Title: Candida albicans Uncharacterized protein (SLK19)

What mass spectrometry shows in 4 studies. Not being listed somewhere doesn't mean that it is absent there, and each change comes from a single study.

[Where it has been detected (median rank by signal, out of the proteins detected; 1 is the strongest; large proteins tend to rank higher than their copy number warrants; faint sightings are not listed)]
- bone marrow-derived macrophages (Mus musculus with Candida albicans) | #960 of 9300 (1 study)
- cultured cells | #1000 of 3600 (3 studies, 150 to 1200)

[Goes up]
- Candida albicans SC5314 cells | Lee medium vs YNB minimal medium | 2x (n=4)

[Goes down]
- Candida albicans SC5314 cells | YNB-NAG vs YNB minimal medium | 1.6x (n=4)